# Arabidopsis thaliana HDA5 Histone deacetylase 5

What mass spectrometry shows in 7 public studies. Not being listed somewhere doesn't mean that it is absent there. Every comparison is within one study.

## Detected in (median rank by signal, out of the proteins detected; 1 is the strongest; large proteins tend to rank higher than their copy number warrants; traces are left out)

* seedling | #3600 of 6200 (2 studies, 3100 to 4100)
* root | #3700 of 6200 (2 studies, 3000 to 4400)
* whole plant | #4300 of 8500 (2 studies, 2400 to 6200)

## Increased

* 150 mM NaCl for 2 days vs untreated, in Col-0 [seedlings of Arabidopsis thaliana Col-0]: 2.6x (n=3)
* proUBQ10::sfGFP-MfnG (OMY-producing) vs wild type [shoots of 14-day-old Arabidopsis thaliana seedlings grown on MS Gelzan plates]: 7.6x (n=3)
* nitrogen starvation vs control with nitrogen, in atg7 knockout [Arabidopsis thaliana plants]: 1.5x (n=4)